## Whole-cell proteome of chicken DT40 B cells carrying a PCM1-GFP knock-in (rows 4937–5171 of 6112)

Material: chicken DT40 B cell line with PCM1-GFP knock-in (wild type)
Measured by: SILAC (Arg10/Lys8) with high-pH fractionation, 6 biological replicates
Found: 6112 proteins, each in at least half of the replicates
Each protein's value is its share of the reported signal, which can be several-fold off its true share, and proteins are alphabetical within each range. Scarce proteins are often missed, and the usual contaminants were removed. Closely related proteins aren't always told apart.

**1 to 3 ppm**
A0A1D5NT49 – Uncharacterized protein
A0A1D5P2V3 – Isoform of A0A1D5P347, Uncharacterized protein
A0A1D5P471 – Uncharacterized protein
A0A1D5P6Q7 – Isoform of A0A1D5P479, Uncharacterized protein
A0A1D5PCV8 – Uncharacterized protein
A0A1D5PHF3 – Isoform of E1BR04, Uncharacterized protein
A0A1D5PK16 – Isoform of A0A1D5P498, Uncharacterized protein
A0A1D5PMS8 – Uncharacterized protein
A0A1D5PNK8 – Uncharacterized protein
A0A1D5PU40 – Uncharacterized protein
A0A1D5PYQ8 – Uncharacterized protein
A0A1D5PYX1 – Uncharacterized protein
A0A1D5PZ02 – Uncharacterized protein
A0A1D5PZ22 – Uncharacterized protein
A0A1L1RJU9 – Uncharacterized protein
A0A1L1RLZ4 – Uncharacterized protein
A0A1L1RT32 – Uncharacterized protein
A0A1L1RTV3 – Uncharacterized protein
A0A1L1RUB4 – Uncharacterized protein
A0A1L1S0G0 – Uncharacterized protein
AADAT – Uncharacterized protein
ABHD6 – Uncharacterized protein
ABRACL – Uncharacterized protein
ADRBK2 – Protein-serine/threonine kinase
AGO4 – Protein argonaute-4
ALG11 – Uncharacterized protein
AMDHD2 – N-acetylglucosamine-6-phosphate deacetylase
ANGEL2 – Isoform of F1P557, Uncharacterized protein
AP4B1 – AP complex subunit beta
APAF1 – Apoptotic protease-activating factor 1
ARMC10 – Uncharacterized protein
ATP8A1 – Phospholipid-transporting ATPase
BAG5 – BAG family molecular chaperone regulator 5
BCDIN3D – Uncharacterized protein
BCL11A – Uncharacterized protein
BEND7 – Uncharacterized protein
C1GALT1 – Glycoprotein-N-acetylgalactosamine 3-beta-galactosyltransferase 1
C4ORF33 – Uncharacterized protein
C5H14ORF159 – Uncharacterized protein
C5ORF22 – Chromosome 5 open reading frame 22
CAPN15 – Uncharacterized protein
CASK – Isoform of A0A1D5NXM9, Uncharacterized protein
CBX4 – Uncharacterized protein
CBX8 – Isoform of A0A1D5P5K1, Uncharacterized protein
CCDC126 – Uncharacterized protein
CCNC – Cyclin-C
CD80 – Uncharacterized protein
CDC34 – Uncharacterized protein
CECR5 – Isoform of A0A1D5PY73, Uncharacterized protein
CENPH – Centromere protein H
CIAO1 – Probable cytosolic iron-sulfur protein assembly protein CIAO1
CLK2 – Isoform of Q5ZJ82, Uncharacterized protein
CNOT6L – Uncharacterized protein
CNTNAP1 – Uncharacterized protein
CNTRL – Uncharacterized protein
COL4A3BP – Isoform of A0A1D5PC51, Uncharacterized protein
COX20 – Isoform of A0A1D5PHY9, Uncharacterized protein
CRIPT – Cysteine-rich PDZ-binding protein
CROT – Uncharacterized protein
CRYL1 – Isoform of F1P156, Uncharacterized protein
DAPK3 – Isoform of A0A1D5PRN8, Uncharacterized protein
DDHD2 – DDHD domain containing 2
DLG1 – Isoform of A0A1D5P5N9, Uncharacterized protein
DNAJB2 – Uncharacterized protein
DPH3 – Uncharacterized protein
DPYSL4 – Isoform of A0A1L1RJZ9, Uncharacterized protein
DUSP3 – Uncharacterized protein
E1BRJ5 – Uncharacterized protein
E1C116 – Uncharacterized protein
E1C400 – Uncharacterized protein
E1C5K8 – Isoform of A0A1L1RTR0, Uncharacterized protein
E1C8I7 – Isoform of A0A1D5PAG8, Uncharacterized protein
E1C976 – Uncharacterized protein
E2F3 – Uncharacterized protein
EAPP – Uncharacterized protein
ERCC5 – Uncharacterized protein
EXO1 – Uncharacterized protein
F1NG43 – Uncharacterized protein
F1NHG4 – Uncharacterized protein
F1NIB7 – Uncharacterized protein
F1NNN7 – Uncharacterized protein
F1NP06 – Uncharacterized protein
F1P4M2 – Uncharacterized protein
F1P581 – Uncharacterized protein
F6QSW8 – Uncharacterized protein
FAM105A – Family with sequence similarity 105 member A
FAM207A – Uncharacterized protein
FAM208A – Isoform of A0A1D5NWA9, Uncharacterized protein
FCF1 – Isoform of F1N963, Uncharacterized protein
FSD1L – Uncharacterized protein
FUCA1 – Isoform of F1P4X3, Uncharacterized protein
FUNDC1 – FUN14 domain-containing protein 1
Gga.15570 – Isoform of A0A1D5PZQ5, Uncharacterized protein
Gga.38722 – Uncharacterized protein
Gga.54944 – Isoform of F1NEL0, Uncharacterized protein
GGH – Uncharacterized protein
GINS1 – Isoform of F1NW60, Uncharacterized protein
GPATCH2 – Uncharacterized protein
GPBP1L1 – Uncharacterized protein
GSDMA – Isoform of A0A1D5PSV6, Uncharacterized protein
GTF2H3 – Uncharacterized protein
GXYLT1 – Glucoside xylosyltransferase 1
HDHD1 – Pseudouridine-5'-phosphatase
HDX – Highly divergent homeobox
HHEX – Hematopoietically-expressed homeobox protein HHEX
HUS1 – Uncharacterized protein
ICMT – Protein-S-isoprenylcysteine O-methyltransferase
IFT140 – Isoform of F1P2U6, Uncharacterized protein
INSR – Tyrosine-protein kinase receptor
ISCA1 – Iron-sulfur cluster assembly 1 homolog, mitochondrial
ITM2B – Isoform of O42204, Integral membrane protein 2B
IVNS1ABP – Influenza virus NS1A binding protein
LAMB4 – Uncharacterized protein
LCP1 – Uncharacterized protein
LETM2 – Uncharacterized protein
LOC101750333 – Uncharacterized protein
LOC429115 – Isoform of F1P332, Uncharacterized protein
LRCH1 – Uncharacterized protein
LRCH2 – Isoform of E1C0J9, Uncharacterized protein
LRRC45 – Leucine-rich repeat-containing protein 45
MAN2C1 – Uncharacterized protein
MAP2K6 – Uncharacterized protein
MAP3K3 – Uncharacterized protein
MARVELD2 – Uncharacterized protein
MASTL – Serine/threonine-protein kinase greatwall
MEA1 – Uncharacterized protein
MED19 – Uncharacterized protein
MEF2C – Isoform of A0A1D5PGR7, Uncharacterized protein
METTL18 – Uncharacterized protein
METTL6 – Isoform of A0A1D5PBA2, Uncharacterized protein
MFSD1 – Lysosomal dipeptide transporter MFSD1
MFSD4B – Uncharacterized protein
MGRN1 – Isoform of A0A1D5PJI2, Uncharacterized protein
MIEF1 – Uncharacterized protein
MIS12 – Protein MIS12 homolog
MIS18A – Isoform of E1BQA3, Protein yippee-like
MKL2 – Uncharacterized protein
MKRN2 – Uncharacterized protein
MNT – Uncharacterized protein
MPG – Uncharacterized protein
MSL3 – Isoform of A0A1D5PS75, Uncharacterized protein
MT-ND5 – NADH-ubiquinone oxidoreductase chain 5
MTMR3 – Uncharacterized protein
MTRF1L – Uncharacterized protein
MUL1L – Uncharacterized protein
MYSM1 – Histone H2A deubiquitinase MYSM1
N6AMT1 – Uncharacterized protein
NAA40 – Isoform of A0A1D5P6P4, Uncharacterized protein
NAPRT – Uncharacterized protein
NEO1 – Neogenin
NR2C1 – Nuclear receptor subfamily 2, group C, member 1
NSMCE1 – Isoform of E1BWX7, Uncharacterized protein
NT5M – Uncharacterized protein
NUDT3 – Uncharacterized protein
NUDT4 – Uncharacterized protein
ODF2 – Outer dense fiber protein 2
OSBP2 – Oxysterol-binding protein
P2RX4 – P2X purinoceptor
PASK – Uncharacterized protein
PCASP2 – Paracaspase 2
PCGF6 – Uncharacterized protein
PCNT – Uncharacterized protein
PDCL – Uncharacterized protein
PELI1 – Uncharacterized protein
PEX3 – Uncharacterized protein
PLEKHA8 – Uncharacterized protein
PLEKHF1 – Uncharacterized protein
POLRMT – Isoform of E1BZ13, DNA-directed RNA polymerase
PRKAB1 – 5AMP-activated protein kinase beta-1 non-catalytic subunit
PRKAG2 – Isoform of F1NXL4, 5-AMP-activated protein kinase gamma-2 non-catalytic subunit transcript variant 3
PROSER1 – Isoform of F1P589, Uncharacterized protein
PSTPIP1 – Uncharacterized protein
PTCHD3 – Isoform of A0A1D5PC66, Uncharacterized protein
PYROXD1 – Uncharacterized protein
RAB22A – Isoform of Q5ZLB8, Uncharacterized protein
RAB33B – Ras-related protein Rab-33B
RABL2B – Uncharacterized protein
RAP1GAP2 – Rap1 GTPase-activating protein 2
RASGRP3 – Uncharacterized protein
RAVER2 – Uncharacterized protein
RFXANK – Uncharacterized protein
RMND1 – Uncharacterized protein
RP11-762I7.5 – Isoform of A0A1D5PXR2, Uncharacterized protein
RP11-849H4.2 – Uncharacterized protein
RPRD1A – Regulation of nuclear pre-mRNA domain-containing protein 1A
RPS6KB2 – Isoform of A0A1D5PLD0, Ribosomal protein S6 kinase
RREB1 – Ras-responsive element-binding protein 1
SCRN1 – Uncharacterized protein
SETDB1 – Histone-lysine N-methyltransferase
SGSM3 – Uncharacterized protein
SH3RF1 – Uncharacterized protein
SLC30A5 – Proton-coupled zinc antiporter SLC30A5
SLC7A1 – Uncharacterized protein
SNRPE – Small nuclear ribonucleoprotein E
SNX17 – Sorting nexin-17
SPATA2 – Uncharacterized protein
SPPL2A – Uncharacterized protein
STAMBP – STAM binding protein
STAT2 – Signal transducer and activator of transcription
STK24 – Isoform of Q5F375, Uncharacterized protein
STXBP5 – Uncharacterized protein
TADA1 – Uncharacterized protein
TBC1D24 – Isoform of F1NEU9, Uncharacterized protein
TBC1D2B – Uncharacterized protein
TBC1D9B – Isoform of A0A1D5PNY1, Uncharacterized protein
THADA – tRNA (32-2'-O)-methyltransferase regulator THADA
TMC6 – Transmembrane channel-like protein
TMEM104 – Transmembrane protein 104
TNRC6C – Isoform of F1NI60, Uncharacterized protein
TPST2 – Protein-tyrosine sulfotransferase 2
TRAF-5 – Tumor necrosis factor receptor associated factor-5
TRAF7 – Uncharacterized protein
TRAM – Translocating chain-associated membrane protein
TSC22D3 – Glucocorticoid-induced leucine zipper protein
TTC17 – Tetratricopeptide repeat protein 17
TTC39B – Uncharacterized protein
TUBGCP5 – Isoform of A0A1D5PJ39, Gamma-tubulin complex component
UBE2T – Isoform of F1NM75, Uncharacterized protein
UCK1 – Isoform of F1NN92, Uncharacterized protein
USP20 – Isoform of A0A1D5P8W0, Ubiquitinyl hydrolase 1
VGLL4 – Isoform of R4GG38, Uncharacterized protein
WDR19 – Isoform of E1C1Y1, Uncharacterized protein
WDR20 – Uncharacterized protein
WIPI1 – Isoform of A0A1D5PNT9, Uncharacterized protein
WRB – Guided entry of tail-anchored proteins factor 1
WRN – Isoform of A0A1D5NUX4, Uncharacterized protein
WWP1 – E3 ubiquitin-protein ligase
YIPF4 – Protein YIPF4
ZBTB8OS – Uncharacterized protein
ZC2HC1A – Uncharacterized protein
ZCCHC4 – Isoform of A0A1D5PG01, Uncharacterized protein
ZDHHC13 – Isoform of E1BYG6, Palmitoyltransferase
ZFYVE16 – Uncharacterized protein
ZNF277 – Uncharacterized protein
ZNF606 – Uncharacterized protein